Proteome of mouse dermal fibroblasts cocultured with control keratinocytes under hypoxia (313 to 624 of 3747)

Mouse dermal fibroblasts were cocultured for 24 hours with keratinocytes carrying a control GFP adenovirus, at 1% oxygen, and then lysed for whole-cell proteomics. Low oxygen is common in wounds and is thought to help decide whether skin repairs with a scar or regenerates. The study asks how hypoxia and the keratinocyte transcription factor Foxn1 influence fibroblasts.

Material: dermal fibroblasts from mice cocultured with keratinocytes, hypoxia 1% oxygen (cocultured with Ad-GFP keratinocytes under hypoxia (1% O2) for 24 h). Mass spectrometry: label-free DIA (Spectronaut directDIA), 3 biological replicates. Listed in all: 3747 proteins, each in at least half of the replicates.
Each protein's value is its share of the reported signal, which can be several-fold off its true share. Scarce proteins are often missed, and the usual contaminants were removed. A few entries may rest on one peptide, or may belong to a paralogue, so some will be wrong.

rank	symbol	protein_id	description	amount (%)
313	Ddx17	Q501J6	Probable ATP-dependent RNA helicase DDX17	0.06
314	Cox6b1	P56391	Cytochrome c oxidase subunit 6B1	0.06
315	Hint1	P70349	Adenosine 5'-monophosphoramidase HINT1	0.06
316	Atp5po	Q9DB20	ATP synthase peripheral stalk subunit OSCP, mitochondrial	0.06
317	Shmt2	Q9CZN7	Serine hydroxymethyltransferase, mitochondrial	0.06
318	Glud1	P26443	Glutamate dehydrogenase 1, mitochondrial	0.059
319	Cct8	P42932	T-complex protein 1 subunit theta	0.059
320	Rab7a	P51150	Ras-related protein Rab-7a	0.059
321	Fkbp9	Q9Z247	Peptidyl-prolyl cis-trans isomerase FKBP9	0.058
322	Akr1a1	Q9JII6	Aldo-keto reductase family 1 member A1	0.057
323	Mocs3	A2BDX3	Adenylyltransferase and sulfurtransferase MOCS3	0.057
324	Syncrip	Q7TMK9	Heterogeneous nuclear ribonucleoprotein Q	0.057
325	Lman1	Q9D0F3	Protein ERGIC-53	0.057
326	Pdlim5	Q8CI51	PDZ and LIM domain protein 5	0.057
327	Aco2	Q99KI0	Aconitate hydratase, mitochondrial	0.057
328	Arpc1b	Q9WV32	Actin-related protein 2/3 complex subunit 1B	0.056
329	Xpnpep1	Q6P1B1	Xaa-Pro aminopeptidase 1	0.056
330	Col6a1	Q04857	Collagen alpha-1(VI) chain	0.056
331	Mdh1	P14152	Malate dehydrogenase, cytoplasmic	0.056
332	Anp32b	Q9EST5	Acidic leucine-rich nuclear phosphoprotein 32 family member B	0.056
333	Fhl1	P97447	Four and a half LIM domains protein 1	0.055
334	Ywhah	P68510	14-3-3 protein eta	0.055
335	Rras	P10833	Ras-related protein R-Ras	0.055
336	Rpn2	Q9DBG6	Dolichyl-diphosphooligosaccharide--protein glycosyltransferase subunit 2	0.055
337	Cttn	Q60598	Src substrate cortactin	0.055
338	Rab2a	P53994	Ras-related protein Rab-2A	0.055
339	Actr2	P61161	Actin-related protein 2	0.054
340	Ptk7	Q8BKG3	Inactive tyrosine-protein kinase 7	0.054
341	Pck2	Q8BH04	Phosphoenolpyruvate carboxykinase [GTP], mitochondrial	0.054
342	Tardbp	Q921F2	TAR DNA-binding protein 43	0.054
343	Rpl37a	P61514	Large ribosomal subunit protein eL43	0.054
344	Septin9	Q80UG5	Septin-9	0.054
345	Fau	P62862	Ubiquitin-like FUBI-ribosomal protein eS30 fusion protein	0.054
346	Atp5mf	P56135	ATP synthase F(0) complex subunit f, mitochondrial	0.054
347	Psma1	Q9R1P4	Proteasome subunit alpha type-1	0.054
348	Hnrnpd	Q60668	Heterogeneous nuclear ribonucleoprotein D0	0.054
349	Ssr1	Q9CY50	Translocon-associated protein subunit alpha	0.054
350	Sfpq	Q8VIJ6	Splicing factor, proline- and glutamine-rich	0.053
351	Gars1	Q9CZD3	Glycine--tRNA ligase	0.053
352	Lpp	Q8BFW7	Lipoma-preferred partner homolog	0.053
353	Ddx39a	Q8VDW0	ATP-dependent RNA helicase DDX39A	0.053
354	Tpt1	P63028	Translationally-controlled tumor protein	0.053
355	H1-4	P43274	Histone H1.4	0.053
356	Prdx4	O08807	Peroxiredoxin-4	0.053
357	Sec23a	Q01405	Protein transport protein Sec23A	0.053
358	Ywhaq	P68254	14-3-3 protein theta	0.053
359	Ssr4	Q62186	Translocon-associated protein subunit delta	0.053
360	Pfkp	Q9WUA3	ATP-dependent 6-phosphofructokinase, platelet type	0.053
361	Cct4	P80315	T-complex protein 1 subunit delta	0.052
362	Cavin1	O54724	Caveolae-associated protein 1	0.052
363	Ywhae	P62259	14-3-3 protein epsilon	0.052
364	Septin7	O55131	Septin-7	0.051
365	Srsf1	Q6PDM2	Serine/arginine-rich splicing factor 1	0.051
366	Crabp1	P62965	Cellular retinoic acid-binding protein 1	0.051
367	Rcn3	Q8BH97	Reticulocalbin-3	0.051
368	Plod1	Q9R0E2	Procollagen-lysine,2-oxoglutarate 5-dioxygenase 1	0.051
369	Hdlbp	Q8VDJ3	Vigilin	0.051
370	Cct6a	P80317	T-complex protein 1 subunit zeta	0.051
371	Anxa4	P97429	Annexin A4	0.051
372	Eif2s1	Q6ZWX6	Eukaryotic translation initiation factor 2 subunit 1	0.05
373	Rps24	P62849	Small ribosomal subunit protein eS24	0.05
374	Capns1	O88456	Calpain small subunit 1	0.05
375	Anxa7	Q07076	Annexin A7	0.05
376	Basp1	Q91XV3	Brain acid soluble protein 1	0.05
377	Capza2	P47754	F-actin-capping protein subunit alpha-2	0.05
378	Atp2a2	O55143	Sarcoplasmic/endoplasmic reticulum calcium ATPase 2	0.05
379	Col3a1	P08121	Collagen alpha-1(III) chain	0.05
380	Slc3a2	P10852	Amino acid transporter heavy chain SLC3A2	0.05
381	Kpnb1	P70168	Importin subunit beta-1	0.05
382	Got2	P05202	Aspartate aminotransferase, mitochondrial	0.05
383	Ganab	Q8BHN3	Neutral alpha-glucosidase AB	0.05
384	H2az1/H2az2	P0C0S6	Histone H2A.Z	0.05
385	Rpl5	P47962	Large ribosomal subunit protein uL18	0.05
386	Copa	Q8CIE6	Coatomer subunit alpha	0.05
387	Phgdh	Q61753	D-3-phosphoglycerate dehydrogenase	0.049
388	Bsg	P18572	Basigin	0.049
389	Ppp2r1a	Q76MZ3	Serine/threonine-protein phosphatase 2A 65 kDa regulatory subunit A alpha isoform	0.049
390	Ptms	Q9D0J8	Parathymosin	0.049
391	Ube2v2	Q9D2M8	Ubiquitin-conjugating enzyme E2 variant 2	0.049
392	Arpc5	Q9CPW4	Actin-related protein 2/3 complex subunit 5	0.049
393	Plod3	Q9R0E1	Multifunctional procollagen lysine hydroxylase and glycosyltransferase LH3	0.049
394	Capzb	P47757	F-actin-capping protein subunit beta	0.049
395	Rpl36	P47964	Large ribosomal subunit protein eL36	0.048
396	Parva	Q9EPC1	Alpha-parvin	0.048
397	Atp5f1c	Q91VR2	ATP synthase F(1) complex subunit gamma, mitochondrial	0.048
398	Cstb	Q62426	Cystatin-B	0.048
399	Ilk	O55222	Scaffold protein ILK	0.048
400	H2-D1	P01900	H-2 class I histocompatibility antigen, D-D alpha chain	0.048
401	Snd1	Q78PY7	Staphylococcal nuclease domain-containing protein 1	0.048
402	Mettl4	Q3U034	N(6)-adenine-specific methyltransferase METTL4	0.047
403	Fermt2	Q8CIB5	Fermitin family homolog 2	0.047
404	Akr1b1	P45376	Aldo-keto reductase family 1 member B1	0.047
405	Nme1	P15532	Nucleoside diphosphate kinase A	0.047
406	Aars1	Q8BGQ7	Alanine--tRNA ligase, cytoplasmic	0.047
407	Cct2	P80314	T-complex protein 1 subunit beta	0.047
408	Oat	P29758	Ornithine aminotransferase, mitochondrial	0.047
409	Hnrnph1	O35737	Heterogeneous nuclear ribonucleoprotein H	0.047
410	Capn2	O08529	Calpain-2 catalytic subunit	0.046
411	Park7	Q99LX0	Parkinson disease protein 7 homolog	0.046
412	Arcn1	Q5XJY5	Coatomer subunit delta	0.046
413	Snrpb/Snrpn	P27048	Small nuclear ribonucleoprotein-associated protein B	0.046
414	Ube2n	P61089	Ubiquitin-conjugating enzyme E2 N	0.046
415	Phb2	O35129	Prohibitin-2	0.045
416	Immt	Q8CAQ8	MICOS complex subunit Mic60	0.045
417	Rps26	P62855	Small ribosomal subunit protein eS26	0.045
418	Stip1	Q60864	Stress-induced-phosphoprotein 1	0.045
419	Copb2	O55029	Coatomer subunit beta'	0.045
420	Abracl	Q4KML4	Costars family protein ABRACL	0.045
421	Rps17	P63276	Small ribosomal subunit protein eS17	0.045
422	Fus	P56959	RNA-binding protein FUS	0.045
423	Rpl9	P51410	Large ribosomal subunit protein uL6	0.045
424	Psmb1	O09061	Proteasome subunit beta type-1	0.044
425	H2-K1	P01902	H-2 class I histocompatibility antigen, K-D alpha chain	0.044
426	Ephx1	Q9D379	Epoxide hydrolase 1	0.044
427	Itga11	P61622	Integrin alpha-11	0.044
428	Rpl39	P62892	Large ribosomal subunit protein eL39	0.044
429	Pa2g4	P50580	Proliferation-associated protein 2G4	0.044
430	Tmed10	Q9D1D4	Transmembrane emp24 domain-containing protein 10	0.044
431	Rab5a	Q9CQD1	Ras-related protein Rab-5A	0.044
432	Sar1b	Q9CQC9	Small COPII coat GTPase SAR1B	0.044
433	Ak1	Q9R0Y5	Adenylate kinase isoenzyme 1	0.043
434	Ak2	Q9WTP6	Adenylate kinase 2, mitochondrial	0.043
435	Arpc2	Q9CVB6	Actin-related protein 2/3 complex subunit 2	0.043
436	Pnp	P23492	Purine nucleoside phosphorylase	0.043
437	Vdac3	Q60931	Non-selective voltage-gated ion channel VDAC3	0.043
438	Rab5c	P35278	Ras-related protein Rab-5C	0.043
439	Cct5	P80316	T-complex protein 1 subunit epsilon	0.043
440	Prdx3	P20108	Thioredoxin-dependent peroxide reductase, mitochondrial	0.043
441	Psma7	Q9Z2U0	Proteasome subunit alpha type-7	0.043
442	Pgrmc1	O55022	Membrane-associated progesterone receptor component 1	0.042
443	Dync1h1	Q9JHU4	Cytoplasmic dynein 1 heavy chain 1	0.042
444	Hadhb	Q99JY0	Trifunctional enzyme subunit beta, mitochondrial	0.042
445	Tpm3	P21107	Tropomyosin alpha-3 chain	0.042
446	Ybx3	Q9JKB3	Y-box-binding protein 3	0.042
447	Eif2s3x	Q9Z0N1	Eukaryotic translation initiation factor 2 subunit 3, X-linked	0.042
448	Cav1	P49817	Caveolin-1	0.041
449	Eprs1	Q8CGC7	Bifunctional glutamate/proline--tRNA ligase	0.041
450	Hnrnpl	Q8R081	Heterogeneous nuclear ribonucleoprotein L	0.041
451	Snrpd3	P62320	Small nuclear ribonucleoprotein Sm D3	0.041
452	Fam162a	Q9D6U8	Protein FAM162A	0.041
453	Tcp1	P11983	T-complex protein 1 subunit alpha	0.041
454	Psmb6	Q60692	Proteasome subunit beta type-6	0.041
455	Rps15	P62843	Small ribosomal subunit protein uS19	0.041
456	Col6a2	Q02788	Collagen alpha-2(VI) chain	0.04
457	P3h1	Q3V1T4	Prolyl 3-hydroxylase 1	0.04
458	Cand1	Q6ZQ38	Cullin-associated NEDD8-dissociated protein 1	0.04
459	Cnbp	P53996	CCHC-type zinc finger nucleic acid binding protein	0.04
460	Atp5mj	P56379	ATP synthase F(0) complex subunit j, mitochondrial	0.04
461	Cox4i1	P19783	Cytochrome c oxidase subunit 4 isoform 1, mitochondrial	0.04
462	Bin1	O08539	Myc box-dependent-interacting protein 1	0.04
463	Asns	Q61024	Asparagine synthetase [glutamine-hydrolyzing]	0.04
464	Cd81	P35762	CD81 antigen	0.039
465	Ube2l3	P68037	Ubiquitin-conjugating enzyme E2 L3	0.039
466	Ero1a	Q8R180	ERO1-like protein alpha	0.039
467	Eno3	P21550	Beta-enolase	0.039
468	Atp1a1	Q8VDN2	Sodium/potassium-transporting ATPase subunit alpha-1	0.039
469	Set	Q9EQU5	Protein SET	0.039
470	Trim28	Q62318	Transcription intermediary factor 1-beta	0.039
471	H1-1	P43275	Histone H1.1	0.039
472	Idh1	O88844	Isocitrate dehydrogenase [NADP] cytoplasmic	0.039
473	Sars1	P26638	Serine--tRNA ligase, cytoplasmic	0.039
474	Snrpd2	P62317	Small nuclear ribonucleoprotein Sm D2	0.039
475	Rab14	Q91V41	Ras-related protein Rab-14	0.039
476	Rap1b	Q99JI6	Ras-related protein Rap-1b	0.038
477	Atp5pb	Q9CQQ7	ATP synthase peripheral stalk subunit b, mitochondrial	0.038
478	Phb1	P67778	Prohibitin 1	0.038
479	Psma6	Q9QUM9	Proteasome subunit alpha type-6	0.038
480	Ranbp1	P34022	Ran-specific GTPase-activating protein	0.038
481	H1-0	P10922	Histone H1.0	0.038
482	Psma4	Q9R1P0	Proteasome subunit alpha type-4	0.038
483	Idh3a	Q9D6R2	Isocitrate dehydrogenase [NAD] subunit alpha, mitochondrial	0.038
484	Cndp2	Q9D1A2	Cytosolic non-specific dipeptidase	0.038
485	Copg1	Q9QZE5	Coatomer subunit gamma-1	0.038
486	Serpine1	P22777	Plasminogen activator inhibitor 1	0.038
487	Hspa4	Q61316	Heat shock 70 kDa protein 4	0.038
488	Tmem43	Q9DBS1	Transmembrane protein 43	0.038
489	Atic	Q9CWJ9	Bifunctional purine biosynthesis protein ATIC	0.037
490	H1-3	P43277	Histone H1.3	0.037
491	Tbl2	Q9R099	Transducin beta-like protein 2	0.037
492	Arpc3	Q9JM76	Actin-related protein 2/3 complex subunit 3	0.037
493	Arl8b	Q9CQW2	ADP-ribosylation factor-like protein 8B	0.037
494	S100a11	P50543	Protein S100-A11	0.037
495	Arf5	P84084	ADP-ribosylation factor 5	0.037
496	Lims1	Q99JW4	LIM and senescent cell antigen-like-containing domain protein 1	0.037
497	Tpp1	O89023	Tripeptidyl-peptidase 1	0.037
498	Ahcy	P50247	Adenosylhomocysteinase	0.037
499	Psmb2	Q9R1P3	Proteasome subunit beta type-2	0.037
500	G3bp1	P97855	Ras GTPase-activating protein-binding protein 1	0.036
501	Rbmx	Q9WV02	RNA-binding motif protein, X chromosome	0.036
502	Septin11	Q8C1B7	Septin-11	0.036
503	Dpysl3	Q62188	Dihydropyrimidinase-related protein 3	0.036
504	Rps29	P62274	Small ribosomal subunit protein uS14	0.036
505	Ap2m1	P84091	AP-2 complex subunit mu	0.036
506	Psmc2	P46471	26S proteasome regulatory subunit 7	0.036
507	Sec61g	P60060	Protein transport protein Sec61 subunit gamma	0.036
508	Ube2d2	P62838	Ubiquitin-conjugating enzyme E2 D2	0.036
509	Colgalt1	Q8K297	Procollagen galactosyltransferase 1	0.036
510	Blvrb	Q923D2	Flavin reductase (NADPH)	0.036
511	Itga5	P11688	Integrin alpha-5	0.036
512	Ptgr1	Q91YR9	Prostaglandin reductase 1	0.036
513	Ostf1	Q62422	Osteoclast-stimulating factor 1	0.035
514	Ctnnd1	P30999	Catenin delta-1	0.035
515	Ap2b1	Q9DBG3	AP-2 complex subunit beta	0.035
516	Erp29	P57759	Endoplasmic reticulum resident protein 29	0.035
517	Psat1	Q99K85	Phosphoserine aminotransferase	0.035
518	Adh5	P28474	Alcohol dehydrogenase class-3	0.035
519	Psmd3	P14685	26S proteasome non-ATPase regulatory subunit 3	0.035
520	Tgfb1i1	Q62219	Transforming growth factor beta-1-induced transcript 1 protein	0.035
521	Scp2	P32020	Sterol carrier protein 2	0.035
522	Anp32a	O35381	Acidic leucine-rich nuclear phosphoprotein 32 family member A	0.035
523	Prpf8	Q99PV0	Pre-mRNA-processing-splicing factor 8	0.035
524	Epb41l2	O70318	Band 4.1-like protein 2	0.035
525	Pdia4	P08003	Protein disulfide-isomerase A4	0.034
526	Esyt1	Q3U7R1	Extended synaptotagmin-1	0.034
527	Mtrex	Q9CZU3	Exosome RNA helicase MTR4	0.034
528	Ppp2ca	P63330	Serine/threonine-protein phosphatase 2A catalytic subunit alpha isoform	0.034
529	Lmnb1	P14733	Lamin-B1	0.034
530	Rplp2	P99027	Large ribosomal subunit protein P2	0.034
531	Elavl1	P70372	ELAV-like protein 1	0.033
532	Map4	P27546	Microtubule-associated protein 4	0.033
533	Ccn1	P18406	CCN family member 1	0.033
534	Btbd18	A0A0A6YY25	BTB/POZ domain-containing protein 18	0.033
535	Psmb7	P70195	Proteasome subunit beta type-7	0.033
536	Sparc	P07214	SPARC	0.033
537	Igfbp7	Q61581	Insulin-like growth factor-binding protein 7	0.033
538	Psma3	O70435	Proteasome subunit alpha type-3	0.033
539	Cmpk1	Q9DBP5	UMP-CMP kinase	0.033
540	Coro1c	Q9WUM4	Coronin-1C	0.033
541	B2m	P01887	Beta-2-microglobulin	0.033
542	Etfb	Q9DCW4	Electron transfer flavoprotein subunit beta	0.032
543	Psmb4	P99026	Proteasome subunit beta type-4	0.032
544	Serbp1	Q9CY58	SERPINE1 mRNA-binding protein 1	0.032
545	Arl6ip5	Q8R5J9	PRA1 family protein 3	0.032
546	Dld	O08749	Dihydrolipoyl dehydrogenase, mitochondrial	0.032
547	Eif2s2	Q99L45	Eukaryotic translation initiation factor 2 subunit 2	0.032
548	Naca	P70670	Nascent polypeptide-associated complex subunit alpha, muscle-specific form	0.032
549	Fth1	P09528	Ferritin heavy chain	0.032
550	Ppp1cc	P63087	Serine/threonine-protein phosphatase PP1-gamma catalytic subunit	0.032
551	Bax	Q07813	Apoptosis regulator BAX	0.032
552	Nedd4l	Q8CFI0	E3 ubiquitin-protein ligase NEDD4-like	0.032
553	Etfa	Q99LC5	Electron transfer flavoprotein subunit alpha, mitochondrial	0.032
554	Wdr5	P61965	WD repeat-containing protein 5	0.032
555	Dars1	Q922B2	Aspartate--tRNA ligase, cytoplasmic	0.032
556	Pgm1	Q9D0F9	Phosphoglucomutase-1	0.032
557	St13	Q99L47	Hsc70-interacting protein	0.031
558	Atp6v1b2	P62814	V-type proton ATPase subunit B, brain isoform	0.031
559	Ap1b1	O35643	AP-1 complex subunit beta-1	0.031
560	Snrpe	P62305	Small nuclear ribonucleoprotein E	0.031
561	Ap2a1	P17426	AP-2 complex subunit alpha-1	0.031
562	Psmc1	P62192	26S proteasome regulatory subunit 4	0.031
563	Lrp1	Q91ZX7	Prolow-density lipoprotein receptor-related protein 1	0.031
564	Csrp2	P97314	Cysteine and glycine-rich protein 2	0.031
565	Eif4h	Q9WUK2	Eukaryotic translation initiation factor 4H	0.031
566	Srm	Q64674	Spermidine synthase	0.031
567	Ktn1	Q61595	Kinectin	0.031
568	Rab18	P35293	Ras-related protein Rab-18	0.031
569	Por	P37040	NADPH--cytochrome P450 reductase	0.031
570	Lars1	Q8BMJ2	Leucine--tRNA ligase, cytoplasmic	0.031
571	Dnpep	Q9Z2W0	Aspartyl aminopeptidase	0.031
572	Slc16a3	P57787	Monocarboxylate transporter 4	0.031
573	Spcs1	Q9D958	Signal peptidase complex subunit 1	0.03
574	Pafah1b2	Q61206	Platelet-activating factor acetylhydrolase IB subunit alpha2	0.03
575	Hk1	P17710	Hexokinase-1	0.03
576	Psmd13	Q9WVJ2	26S proteasome non-ATPase regulatory subunit 13	0.03
577	Sec31a	Q3UPL0	Protein transport protein Sec31A	0.03
578	Cct7	P80313	T-complex protein 1 subunit eta	0.03
579	Acot7	Q91V12	Cytosolic acyl coenzyme A thioester hydrolase	0.03
580	Ewsr1	Q61545	RNA-binding protein EWS	0.03
581	Hyou1	Q9JKR6	Hypoxia up-regulated protein 1	0.03
582	Arhgap1	Q5FWK3	Rho GTPase-activating protein 1	0.03
583	Gnb1	P62874	Guanine nucleotide-binding protein G(I)/G(S)/G(T) subunit beta-1	0.03
584	Cad	B2RQC6	Multifunctional protein CAD	0.03
585	Rars1	Q9D0I9	Arginine--tRNA ligase, cytoplasmic	0.03
586	Srsf7	Q8BL97	Serine/arginine-rich splicing factor 7	0.03
587	Col5a2	Q3U962	Collagen alpha-2(V) chain	0.03
588	Rpl32	P62911	Large ribosomal subunit protein eL32	0.03
589	Psmc3	O88685	26S proteasome regulatory subunit 6A	0.03
590	Ssr3	Q9DCF9	Translocon-associated protein subunit gamma	0.03
591	Tars1	Q9D0R2	Threonine--tRNA ligase 1, cytoplasmic	0.029
592	Vkorc1	Q9CRC0	Vitamin K epoxide reductase complex subunit 1	0.029
593	Mapre1	Q61166	Microtubule-associated protein RP/EB family member 1	0.029
594	Ckb	Q04447	Creatine kinase B-type	0.029
595	Pacsin1	Q61644	Protein kinase C and casein kinase substrate in neurons protein 1	0.029
596	Cpd	O89001	Carboxypeptidase D	0.029
597	Ube2m	P61082	NEDD8-conjugating enzyme Ubc12	0.029
598	Dlat	Q8BMF4	Dihydrolipoyllysine-residue acetyltransferase component of pyruvate dehydrogenase complex, mitochondrial	0.029
599	Psmd7	P26516	26S proteasome non-ATPase regulatory subunit 7	0.029
600	Ehd2	Q8BH64	EH domain-containing protein 2	0.028
601	Aprt	P08030	Adenine phosphoribosyltransferase	0.028
602	Aldh1l2	Q8K009	Mitochondrial 10-formyltetrahydrofolate dehydrogenase	0.028
603	Appl2	Q8K3G9	DCC-interacting protein 13-beta	0.028
604	U2af1	Q9D883	Splicing factor U2AF 35 kDa subunit	0.028
605	Prep	Q9QUR6	Prolyl endopeptidase	0.028
606	Rab1b	Q9D1G1	Ras-related protein Rab-1B	0.028
607	Tmem119	Q8R138	Transmembrane protein 119	0.028
608	Sdha	Q8K2B3	Succinate dehydrogenase [ubiquinone] flavoprotein subunit, mitochondrial	0.028
609	Gpx7	Q99LJ6	Glutathione peroxidase 7	0.028
610	Crip2	Q9DCT8	Cysteine-rich protein 2	0.028
611	Txndc17	Q9CQM5	Thioredoxin domain-containing protein 17	0.028
612	Prkar2b	P31324	cAMP-dependent protein kinase type II-beta regulatory subunit	0.028
613	Psma2	P49722	Proteasome subunit alpha type-2	0.028
614	Tmem109	Q3UBX0	Voltage-gated monoatomic cation channel TMEM109	0.028
615	Tmed2	Q9R0Q3	Transmembrane emp24 domain-containing protein 2	0.028
616	Esyt2	Q3TZZ7	Extended synaptotagmin-2	0.028
617	Psma5	Q9Z2U1	Proteasome subunit alpha type-5	0.028
618	Mrc2	Q64449	C-type mannose receptor 2	0.028
619	Srsf4	Q8VE97	Serine/arginine-rich splicing factor 4	0.028
620	Mvp	Q9EQK5	Major vault protein	0.028
621	Dlst	Q9D2G2	Dihydrolipoyllysine-residue succinyltransferase component of 2-oxoglutarate dehydrogenase complex, mitochondrial	0.028
622	Cavin3	Q91VJ2	Caveolae-associated protein 3	0.028
623	Gorasp2	Q99JX3	Golgi reassembly-stacking protein 2	0.028
624	Sfxn3	Q91V61	Sideroflexin-3	0.028